# Collagen and calcium-binding EGF domain-containing protein 1 (Ccbe1) in Mus musculus

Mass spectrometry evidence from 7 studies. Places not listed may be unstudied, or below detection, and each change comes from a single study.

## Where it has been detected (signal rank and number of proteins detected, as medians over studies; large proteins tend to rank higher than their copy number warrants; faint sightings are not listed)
• diaphragm [rank 3600 of 6100 (1 study)]
• podocytes [rank 5200 of 7400 (1 study)]

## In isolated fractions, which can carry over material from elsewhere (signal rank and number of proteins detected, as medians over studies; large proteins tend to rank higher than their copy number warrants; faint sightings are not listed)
• pancreatic cancer cells, culture medium [rank 550 of 2800 (1 study)]
• SCLC cells, extracellular vesicles [rank 630 of 2300 (1 study)]

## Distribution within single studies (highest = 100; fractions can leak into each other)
• fractions of neural stem cells: nucleus 100, whole 17, cytosol 8
• fractions of 4T1 cells: small extracellular vesicles 100, motile vesicles 28, blebbisomes 8, 2800 g pellet 8, down to large extracellular vesicles 3

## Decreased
• secreted proteins in concentrated culture supernatant of mouse 9091 pancreatic cancer cells; trametinib plus nintedanib (3 days) vs untreated: quantified only in 9091 control (n=3)
• secreted proteins in concentrated culture supernatant of mouse 9091 pancreatic cancer cells; trametinib plus nintedanib (7 days) vs untreated: quantified only in 9091 control (n=3)
• conditioned medium of cultured pancreatic cancer cells derived from KPCP mouse tumors; BB94 vs DMSO: 1.8x (n=3)

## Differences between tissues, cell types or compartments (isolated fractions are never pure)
• extracellular vesicles from mouse 4T1 breast cancer cells; MoVes vs small EVs: 3.2x lower (n=3)
• extracellular vesicles from mouse 4T1 breast cancer cells; MoVes vs large EVs: 7.2x higher (n=3)
• mouse neural stem cells; nucleus vs whole cell input: 4.9x higher (n=4)
• mouse neural stem cells; nucleus vs cytosol: 11x higher (n=4)